## clec-91 C-type lectin domain-containing protein 91 in Caenorhabditis elegans [Q94417]

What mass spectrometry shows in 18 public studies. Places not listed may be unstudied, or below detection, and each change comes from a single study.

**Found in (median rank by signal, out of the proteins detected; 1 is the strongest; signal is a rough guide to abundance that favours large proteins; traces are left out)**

  embryo | no. 320 of 1900 (1 study)
  whole organism | no. 1600 of 4500 (5 studies, 1200 to 2600)
  whole body | no. 1900 of 5100 (5 studies, 640 to 3400)
  whole animal | no. 2500 of 4700 (4 studies, 1200 to 3300)
  gravid adult | no. 2100 of 3400 (1 study)

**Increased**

  ufd-3 mutant vs wild type, in whole Caenorhabditis elegans worms: 2.4x (n=3)
  added Sip1 vs no added chaperone, in insoluble fraction of lysate from non-synchronized hsp-17 deletion Caenorhabditis elegans heated at 37 °C: 7.6x (n=4)
  daf-2(e1370) vs wild type, both at day 15 of adulthood, in whole adult C. elegans worms: 1.9x (n=4)
  ncl-1 RNAi vs control RNAi at adult day 2, in whole adult Caenorhabditis elegans worms fed E. coli HT115: 1.6x (n=5)
  adult day 12 vs adult day 2, both control RNAi, in whole adult Caenorhabditis elegans worms fed E. coli HT115: 2.2x (n=5)
  200 µg/mL silica nanoparticles vs water mock control, in whole 4-day-old adult Caenorhabditis elegans EG1285 unc-47p::GFP GABAergic reporter worms: 2.3x (n=6)
  cisplatin (300 ug/ml, 6 h) vs untreated, in 1-day-old adult Caenorhabditis elegans wild-type worms: 2.4x (n=4)
  cisplatin (300 ug/ml, 6 h) vs untreated, in sek-1 mutants, in 1-day-old adult Caenorhabditis elegans sek-1 mutant worms: 2.4x (n=4)

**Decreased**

  added Hsp17 vs no added chaperone, in soluble fraction of lysate from non-synchronized hsp-17 deletion Caenorhabditis elegans heated at 37 °C: 1.6x (n=4)
  added Sip1 vs no added chaperone, in soluble fraction of lysate from non-synchronized hsp-17 deletion Caenorhabditis elegans heated at 37 °C: 2x (n=4)